Title: Proteins in the 80S ribosome fraction of embryonic day 12.5 mouse neocortex [1-224 of 2243]

Cytoplasmic lysate of neocortex from CD-1 mouse embryos at embryonic day 12.5 was separated on a sucrose density gradient. The fraction holding single 80S ribosomes (monosomes) was collected for proteomics. Nuclei and mitochondria were removed before the gradient, so only mature cytoplasmic ribosomes and complexes of similar size were meant to be captured.

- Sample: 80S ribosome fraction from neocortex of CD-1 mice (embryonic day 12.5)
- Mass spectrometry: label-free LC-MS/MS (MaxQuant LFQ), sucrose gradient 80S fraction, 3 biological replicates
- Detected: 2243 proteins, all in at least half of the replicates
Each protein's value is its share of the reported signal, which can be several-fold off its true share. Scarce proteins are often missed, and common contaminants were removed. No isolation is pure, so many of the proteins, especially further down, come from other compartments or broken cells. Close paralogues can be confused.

gene	name	amount (ppm)	found_in	known_location
Rps3	Small ribosomal subunit protein uS3	16000	3/3	cytoplasm and nucleus
Actg1	Actin, cytoplasmic 2	15000	3/3	cytoplasm and cytoskeleton
Rps3a	Small ribosomal subunit protein eS1	14000	3/3	cytoplasm and nucleus
Eef2	Elongation factor 2	14000	3/3	cytoplasm and nucleus
Rps2	Small ribosomal subunit protein uS5	14000	3/3	cytoplasm and nucleus
Rpl3	Large ribosomal subunit protein uL3	13000	3/3	nucleus and nucleolus
Rplp0	Large ribosomal subunit protein uL10	13000	3/3	nucleus and cytoplasm
Rps9	Small ribosomal subunit protein uS4	13000	3/3	cytoplasm and nucleus
Rps4x	Small ribosomal subunit protein eS4	13000	3/3	cytoplasm and nucleus
Rps16	Small ribosomal subunit protein uS9	12000	3/3	cytoplasm and nucleus
Rpl6	Large ribosomal subunit protein eL6	12000	3/3	cytoplasm and cytosol
Rps7	Small ribosomal subunit protein eS7	11000	3/3	cytoplasm and cytoskeleton
Rack1	Small ribosomal subunit protein RACK1	11000	3/3	cell membrane and cytoplasm
Rps13	Small ribosomal subunit protein uS15	10000	3/3	cytoplasm and nucleus
Rps18	Small ribosomal subunit protein uS13	10000	3/3	cytoplasm
Rpl13	Large ribosomal subunit protein eL13	10000	3/3	cytoplasm
Rps11	Small ribosomal subunit protein uS17	10000	3/3	cytoplasm and nucleus
Rpl4	Large ribosomal subunit protein uL4	9700	3/3	cytoplasm
Dync1h1	Cytoplasmic dynein 1 heavy chain 1	9400	3/3	cytoplasm and cytoskeleton
Rplp1	Large ribosomal subunit protein P1	9000	3/3	
Ncl	Nucleolin	8200	3/3	nucleus and nucleolus
Rpl18	Large ribosomal subunit protein eL18	8200	3/3	cytoplasm and cytosol
Rpl14	Large ribosomal subunit protein eL14	8000	3/3	cytoplasm
Rps10		7900	3/3	
Rpl5	Large ribosomal subunit protein uL18	7800	3/3	cytoplasm and nucleus
Rpl8	Large ribosomal subunit protein uL2	7700	3/3	cytoplasm
Rps8	Small ribosomal subunit protein eS8	7700	3/3	cytoplasm and membrane
Rps19	Small ribosomal subunit protein eS19	7500	3/3	cytoplasm and nucleus
Tcp1	T-complex protein 1 subunit alpha	7500	3/3	cytoplasm and cytosol
Rpl10a	Ribosomal protein	7400	3/3	
Cct4	T-complex protein 1 subunit delta	7300	3/3	cytoplasm and melanosome
Cct8	T-complex protein 1 subunit theta	7200	3/3	cytoplasm and cytoskeleton
Rpl7	Large ribosomal subunit protein uL30	7000	3/3	cytoplasm
Rpl12	Large ribosomal subunit protein uL11	6900	3/3	cytoplasm
Cct2	T-complex protein 1 subunit beta	6800	3/3	cytoplasm
Rpl15	Large ribosomal subunit protein eL15	6600	3/3	cytoplasm
Cct5	T-complex protein 1 subunit epsilon	6600	3/3	cytoplasm and cytoskeleton
Rpl11	Large ribosomal subunit protein uL5	6400	3/3	nucleus and nucleolus
Rplp2	Large ribosomal subunit protein P2	6400	3/3	
Cct6a	T-complex protein 1 subunit zeta	6200	3/3	cytoplasm
Vcp	Transitional endoplasmic reticulum ATPase	6000	3/3	cytoplasm and cytosol
Rps25	Small ribosomal subunit protein eS25	6000	3/3	cytoplasm
Pa2g4	Proliferation-associated protein 2G4	5900	3/3	cytoplasm and nucleus
Rpl31	Large ribosomal subunit protein eL31	5900	3/3	cytoplasm
Rpl13a	Large ribosomal subunit protein uL13	5700	3/3	cytoplasm
Eif3a	Eukaryotic translation initiation factor 3 subunit A	5600	3/3	cytoplasm and cytoskeleton
Cct7	T-complex protein 1 subunit eta	5600	3/3	cytoplasm
Cct3	T-complex protein 1 subunit gamma	5600	3/3	cytoplasm
Rpsa	Small ribosomal subunit protein uS2	5200	3/3	cell membrane and cytoplasm
Rpl17	Large ribosomal subunit protein uL22	5200	3/3	cytoplasm
Rpl24	Large ribosomal subunit protein eL24	5100	3/3	cytoplasm
Rpl27	Large ribosomal subunit protein eL27	5000	3/3	cytoplasm and cytosol
Rpl35a	Large ribosomal subunit protein eL33	4800	3/3	cytoplasm
Nes	Nestin	4800	3/3	
Rpl27a	Large ribosomal subunit protein uL15	4700	3/3	cytoplasm
Rps14	Small ribosomal subunit protein uS11	4700	3/3	cytoplasm and nucleus
Rpl18a	Large ribosomal subunit protein eL20	4700	3/3	cytoplasm
Rpl23a	Large ribosomal subunit protein uL23	4600	3/3	cytoplasm and nucleus
Rpl28	Large ribosomal subunit protein eL28	4600	3/3	cytoplasm
Rps12	Small ribosomal subunit protein eS12	4500	3/3	nucleus and nucleolus
Rpl7a	Large ribosomal subunit protein eL8	4500	3/3	cytoplasm
Rpl10/Rpl10l	Large ribosomal subunit protein uL16	4500	3/3	cytoplasm
Rpl34	Large ribosomal subunit protein eL34	4300	3/3	cytoplasm and cytosol
Rpl26	Large ribosomal subunit protein uL24	4200	3/3	cytoplasm
Cad	Multifunctional protein CAD	4200	3/3	cytoplasm and nucleus
Rpl32	Large ribosomal subunit protein eL32	4200	3/3	cytoplasm
Rps20	Small ribosomal subunit protein uS10	4200	3/3	cytoplasm
Rpl30	Large ribosomal subunit protein eL30	4100	3/3	cytoplasm
Rps5	Small ribosomal subunit protein uS7	4100	3/3	cytoplasm and nucleus
Rps6	Small ribosomal subunit protein eS6	3800	3/3	cytoplasm and nucleus
Rps26	Small ribosomal subunit protein eS26	3800	3/3	cytoplasm and cytosol
Pabpc1	Polyadenylate-binding protein 1	3700	3/3	cytoplasm and stress granule
Rps28	Small ribosomal subunit protein eS28	3700	3/3	cytoplasm and cytosol
Rps24	Small ribosomal subunit protein eS24	3700	3/3	cytoplasm and nucleus
Rpl23	Large ribosomal subunit protein uL14	3600	3/3	cytoplasm
Rps15a	Small ribosomal subunit protein uS8	3600	3/3	cytoplasm and nucleus
Fasn	Fatty acid synthase	3400	3/3	cytoplasm and melanosome
Rpl21	Large ribosomal subunit protein eL21	3400	3/3	cytoplasm and cytosol
Eprs1	Bifunctional glutamate/proline--tRNA ligase	3300	3/3	cytoplasm and cytosol
Hspa8	Heat shock cognate 71 kDa protein	3300	3/3	cytoplasm and melanosome
Eif3b	Eukaryotic translation initiation factor 3 subunit B	3200	3/3	cytoplasm and stress granule
Rpl9	Large ribosomal subunit protein uL6	3200	3/3	cytoplasm
Rpl19	Large ribosomal subunit protein eL19	3200	3/3	cytoplasm
Rpl36	Large ribosomal subunit protein eL36	2900	3/3	cytoplasm and cytosol
Rpl38	Large ribosomal subunit protein eL38	2900	3/3	cytoplasm
Rps27a/Ubb/Ubc	Ubiquitin-ribosomal protein eS31 fusion protein	2800	3/3	cytoplasm and nucleus
Pkm	Pyruvate kinase PKM	2800	3/3	cytoplasm and nucleus
Serbp1	SERPINE1 mRNA-binding protein 1	2700	3/3	cytoplasm and nucleus
Eif3c	Eukaryotic translation initiation factor 3 subunit C	2700	3/3	cytoplasm
Map1b	Microtubule-associated protein 1B	2600	3/3	cytoplasm and cytoskeleton
Rps17	Small ribosomal subunit protein eS17	2500	3/3	cytoplasm and nucleus
Hnrnpu	Heterogeneous nuclear ribonucleoprotein U	2400	3/3	nucleus and chromosome
Phb2	Prohibitin-2	2400	3/3	mitochondrion and cytoplasm
Myh10	Myosin-10	2300	3/3	cell projection and lamellipodium
Eif3f	Eukaryotic translation initiation factor 3 subunit F	2300	3/3	cytoplasm
Ftl1	Ferritin light chain 1	2300	3/3	cytoplasm and cytoplasmic vesicle
Eif3l	Eukaryotic translation initiation factor 3 subunit L	2200	3/3	cytoplasm
Eef1a1	Elongation factor 1-alpha 1	2200	3/3	cytoplasm and nucleus
Tpp2	Tripeptidyl-peptidase 2	2200	3/3	cytoplasm and nucleus
Iars1	Isoleucine--tRNA ligase, cytoplasmic	2100	3/3	cytoplasm and cytosol
Igf2bp1	Insulin-like growth factor 2 mRNA-binding protein 1	2100	3/3	nucleus and cytoplasm
Psmd2	26S proteasome non-ATPase regulatory subunit 2	2100	3/3	
Rpl37a	Large ribosomal subunit protein eL43	2100	3/3	cytoplasm
Tuba1a	Tubulin alpha-1A chain	2000	3/3	cytoplasm and cytoskeleton
Rps21	Small ribosomal subunit protein eS21	2000	3/3	cytoplasm and cytosol
Rpl29	Large ribosomal subunit protein eL29	1900	3/3	cytoplasm
Rpl22	Large ribosomal subunit protein eL22	1900	3/3	cytoplasm
Psma1	Proteasome subunit alpha type-1	1900	3/3	cytoplasm and nucleus
Psma7	Proteasome subunit alpha type-7	1800	3/3	cytoplasm and nucleus
Rps23	Small ribosomal subunit protein uS12	1800	3/3	cytoplasm and cytosol
Dars1	Aspartate--tRNA ligase, cytoplasmic	1800	3/3	cytoplasm
Eif3e	Eukaryotic translation initiation factor 3 subunit E	1800	3/3	cytoplasm and nucleus
Psmd11	26S proteasome non-ATPase regulatory subunit 11	1700	3/3	
Rpl35	Large ribosomal subunit protein uL29	1700	3/3	cytoplasm
Phb1	Prohibitin 1	1700	3/3	mitochondrion and nucleus
Acly	ATP-citrate synthase	1700	3/3	cytoplasm and cytosol
Snd1	Staphylococcal nuclease domain-containing protein 1	1600	3/3	cytoplasm and nucleus
Rpl37	Large ribosomal subunit protein eL37	1600	3/3	cytoplasm
Rars1	Arginine--tRNA ligase, cytoplasmic	1600	3/3	cytoplasm and cytosol
Rps27l	Small ribosomal subunit protein eS27-like	1600	3/3	
Psmb5	Proteasome subunit beta type-5	1600	3/3	cytoplasm and nucleus
Lars1	Leucine--tRNA ligase, cytoplasmic	1600	3/3	cytoplasm
Dbn1	Drebrin	1600	3/3	cytoplasm and cell projection
Ubr4	E3 ubiquitin-protein ligase UBR4	1500	3/3	cytoplasm and cytoskeleton
Psmd1	26S proteasome non-ATPase regulatory subunit 1	1500	3/3	
Psma5	Proteasome subunit alpha type-5	1500	3/3	cytoplasm and nucleus
Eif2s3x	Eukaryotic translation initiation factor 2 subunit 3, X-linked	1500	3/3	cytoplasm and cytosol
Psmb1	Proteasome subunit beta type-1	1500	3/3	cytoplasm and nucleus
Atp2a2	Sarcoplasmic/endoplasmic reticulum calcium ATPase 2	1500	3/3	endoplasmic reticulum and sarcoplasmic reticulum membrane
Hnrnpm	Heterogeneous nuclear ribonucleoprotein M	1500	3/3	nucleus
Psma6	Proteasome subunit alpha type-6	1500	3/3	cytoplasm and nucleus
Actr1a	Alpha-centractin	1400	3/3	cytoplasm and cytoskeleton
Hadha	Trifunctional enzyme subunit alpha, mitochondrial	1400	3/3	mitochondrion
Psma3	Proteasome subunit alpha type-3	1400	3/3	cytoplasm and nucleus
Hspd1	60 kDa heat shock protein, mitochondrial	1400	3/3	mitochondrion
Atp5pb	ATP synthase peripheral stalk subunit b, mitochondrial	1400	3/3	mitochondrion
Eif3i	Eukaryotic translation initiation factor 3 subunit I	1300	3/3	cytoplasm
Psmc2	26S proteasome regulatory subunit 7	1300	3/3	cytoplasm
Hsp90ab1	Heat shock protein HSP 90-beta	1300	3/3	cytoplasm and melanosome
Trim28	Transcription intermediary factor 1-beta	1300	3/3	nucleus
Kars1	Lysine--tRNA ligase	1300	3/3	cytoplasm and cytosol
Psmb3	Proteasome subunit beta type-3	1300	3/3	cytoplasm and nucleus
Eif3g	Eukaryotic translation initiation factor 3 subunit G	1300	3/3	cytoplasm and nucleus
Eif3m	Eukaryotic translation initiation factor 3 subunit M	1300	3/3	cytoplasm
Psmd13	26S proteasome non-ATPase regulatory subunit 13	1200	3/3	
Igf2bp3	Insulin-like growth factor 2 mRNA-binding protein 3	1200	3/3	nucleus and cytoplasm
Psma2	Proteasome subunit alpha type-2	1200	3/3	cytoplasm and nucleus
Psmd3	26S proteasome non-ATPase regulatory subunit 3	1200	3/3	
Eef1g	Elongation factor 1-gamma	1200	3/3	
Rpl36a	Large ribosomal subunit protein eL42	1200	3/3	cytoplasm
Psma4	Proteasome subunit alpha type-4	1200	3/3	cytoplasm and nucleus
Qars1	Glutamine--tRNA ligase	1200	3/3	cytoplasm and cytosol
Ilf3	Interleukin enhancer-binding factor 3	1200	3/3	nucleus and nucleolus
Larp1	La-related protein 1	1200	3/3	cytoplasm and cytoplasmic granule
Rpn1	Dolichyl-diphosphooligosaccharide--protein glycosyltransferase subunit 1	1200	3/3	endoplasmic reticulum
Psmc3	26S proteasome regulatory subunit 6A	1100	3/3	cytoplasm and nucleus
Fth1	Ferritin heavy chain	1100	3/3	cytoplasm and cytoplasmic vesicle
Atp5po	ATP synthase peripheral stalk subunit OSCP, mitochondrial	1100	3/3	mitochondrion
Ccdc124	Coiled-coil domain-containing protein 124	1100	3/3	cytoplasm and cytoskeleton
Vdac1	Non-selective voltage-gated ion channel VDAC1	1100	3/3	mitochondrion and cell membrane
Myo5a	Unconventional myosin-Va	1100	3/3	
Psmd6	26S proteasome non-ATPase regulatory subunit 6	1100	3/3	
Ddx21	Nucleolar RNA helicase 2	1100	3/3	nucleus and nucleolus
Slc25a4	ADP/ATP translocase 1	1100	3/3	mitochondrion and membrane
Ltn1	E3 ubiquitin-protein ligase listerin	1100	3/3	cytoplasm and cytosol
Mars1	Methionine--tRNA ligase, cytoplasmic	1100	3/3	
Atp5f1c	ATP synthase F(1) complex subunit gamma, mitochondrial	1100	3/3	mitochondrion
Vcl	Vinculin	1100	3/3	cell membrane and cell junction
Gtpbp4	GTP-binding protein 4	1100	3/3	nucleus and nucleolus
Psmb6	Proteasome subunit beta type-6	1000	3/3	cytoplasm and nucleus
Psmc1	26S proteasome regulatory subunit 4	1000	3/3	cytoplasm and nucleus
Prps1	Ribose-phosphate pyrophosphokinase 1	1000	3/3	
Trip12	E3 ubiquitin-protein ligase TRIP12	1000	3/3	nucleus and nucleoplasm
Psmc5	26S proteasome regulatory subunit 8	1000	3/3	cytoplasm and nucleus
Atp5pd	ATP synthase peripheral stalk subunit d, mitochondrial	1000	3/3	mitochondrion
Cltc	Clathrin heavy chain 1	1000	3/3	cytoplasmic vesicle membrane and membrane
Tln2	Talin-2	990	2/3	cytoplasm and cell junction
Eif3k	Eukaryotic translation initiation factor 3 subunit K	980	3/3	nucleus and cytoplasm
Eif2s1	Eukaryotic translation initiation factor 2 subunit 1	980	3/3	cytoplasm and stress granule
Rpn2	Dolichyl-diphosphooligosaccharide--protein glycosyltransferase subunit 2	970	3/3	endoplasmic reticulum
Ybx1	Y-box-binding protein 1	960	3/3	cytoplasm and nucleus
Dlat	Dihydrolipoyllysine-residue acetyltransferase component of pyruvate dehydrogenase complex, mitochondrial	960	3/3	mitochondrion
Top2b	DNA topoisomerase 2-beta	950	3/3	nucleus and nucleolus
Eif3d	Eukaryotic translation initiation factor 3 subunit D	950	3/3	cytoplasm
Vars1	Valine--tRNA ligase	920	3/3	
Psmb2	Proteasome subunit beta type-2	920	3/3	cytoplasm and nucleus
Eif2s2	Eukaryotic translation initiation factor 2 subunit 2	920	3/3	cytoplasm and cytosol
Rps27	Small ribosomal subunit protein eS27	910	3/3	cytoplasm and nucleus
Eif3h	Eukaryotic translation initiation factor 3 subunit H	910	3/3	cytoplasm
Psmc4	26S proteasome regulatory subunit 6B	910	3/3	cytoplasm and nucleus
Gnb1	Guanine nucleotide-binding protein G(I)/G(S)/G(T) subunit beta-1	910	3/3	
Uqcrc1	Cytochrome b-c1 complex subunit 1, mitochondrial	910	3/3	mitochondrion
Snrnp200	U5 small nuclear ribonucleoprotein 200 kDa helicase	900	3/3	nucleus
Huwe1	E3 ubiquitin-protein ligase HUWE1	890	3/3	cytoplasm and nucleus
Copa	Coatomer subunit alpha	880	3/3	cytoplasm and Golgi
Dctn1	Dynactin subunit 1	880	3/3	cytoplasm and cytoskeleton
Erlin2	Erlin-2	870	3/3	endoplasmic reticulum
Herc2	E3 ubiquitin-protein ligase HERC2	870	3/3	cytoplasm and cytoskeleton
Ndufs1	NADH-ubiquinone oxidoreductase 75 kDa subunit, mitochondrial	860	3/3	mitochondrion
Nemf	Ribosome quality control complex subunit NEMF	860	3/3	cytoplasm and cytosol
Mybbp1a	Myb-binding protein 1A	850	3/3	nucleus and nucleolus
Dctn2	Dynactin subunit 2	850	3/3	cytoplasm and cytoskeleton
Pdcd4	Programmed cell death protein 4	850	3/3	nucleus and cytoplasm
Rps15	Small ribosomal subunit protein uS19	840	3/3	cytoplasm
Ilf2	Interleukin enhancer-binding factor 2	830	3/3	nucleus and nucleolus
Hnrnpr	Heterogeneous nuclear ribonucleoprotein Q	830	3/3	
Psmd12	26S proteasome non-ATPase regulatory subunit 12	810	3/3	
Hadhb	Trifunctional enzyme subunit beta, mitochondrial	810	3/3	mitochondrion and endoplasmic reticulum
Psmd8	26S proteasome non-ATPase regulatory subunit 8	810	3/3	
Eef1d	Elongation factor 1-delta	780	3/3	
Npm1	Nucleophosmin	780	3/3	nucleus and nucleolus
Gemin5	Gem-associated protein 5	780	3/3	
Prpf8	Pre-mRNA-processing-splicing factor 8	760	3/3	nucleus
Gnai2	Guanine nucleotide-binding protein G(i) subunit alpha-2	760	3/3	cytoplasm and cytoskeleton
Myh9	Myosin-9	760	3/3	cytoplasm and cytoskeleton
Ubr5	E3 ubiquitin-protein ligase UBR5	750	3/3	
Psmb4	Proteasome subunit beta type-4	740	3/3	cytoplasm and nucleus
Psmb7	Proteasome subunit beta type-7	740	3/3	cytoplasm and nucleus
Uqcrc2	Cytochrome b-c1 complex subunit 2, mitochondrial	730	3/3	mitochondrion
Psmc6	26S proteasome regulatory subunit 10B	730	3/3	cytoplasm and nucleus
Rpl22l1	Ribosomal protein eL22-like 1	730	3/3	
Sptan1	Spectrin alpha chain, non-erythrocytic 1	720	3/3	
Cse1l	Exportin-2	710	3/3	cytoplasm and nucleus
Mrpl37	Large ribosomal subunit protein mL37	710	3/3	mitochondrion

Proteins of both ribosomal subunits dominate, alongside elongation factor 2, RACK1 and the CCT chaperonin subunits. Dynein heavy chain, nucleolin and Vcp also rank high, so this is an enriched fraction, not pure ribosomes. Values are each protein's share of the fraction's total signal, not absolute amounts.